## Protocadherin beta-6 (PCDHB6), Homo sapiens

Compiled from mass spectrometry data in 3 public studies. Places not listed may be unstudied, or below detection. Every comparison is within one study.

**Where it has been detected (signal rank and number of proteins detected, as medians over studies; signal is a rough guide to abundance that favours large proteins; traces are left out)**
H4 neuroglioma cells  no. 1700 of 3500 (1 study)
A549 cells (Homo sapiens with Influenza B virus)  no. 2700 of 5300 (1 study)

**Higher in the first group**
day 60 vs day 5 of maturation, wild type [human iPSC-derived cardiomyocytes]: quantified only in WT day 60 flat (n=3)
day 60 vs day 5 of maturation, cTnC D65A mutant [human iPSC-derived cardiomyocytes]: quantified only in D65A day 60 flat (n=3)